## U1 snRNP-associated protein, putative (PF3D7_1452700) in Plasmodium falciparum

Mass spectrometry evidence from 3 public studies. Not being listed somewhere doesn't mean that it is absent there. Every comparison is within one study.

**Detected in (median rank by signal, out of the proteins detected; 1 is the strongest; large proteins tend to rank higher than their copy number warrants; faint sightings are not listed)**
gametocytes [#1200 of 4300 (1 study)]
cultured cells [#1300 of 3800 (2 studies)]
asexual blood stage (Plasmodium falciparum with Homo sapiens) [#2900 of 5900 (1 study)]

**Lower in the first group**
GD1 knockout vs wild type, day 5, in Plasmodium falciparum gametocytes in cultured human red blood cells: 1.9-fold (n=5)
DPL deletion vs wild type, day 12, in Plasmodium falciparum IGP2 gametocytes in cultured human red blood cells: 1.7-fold (n=4)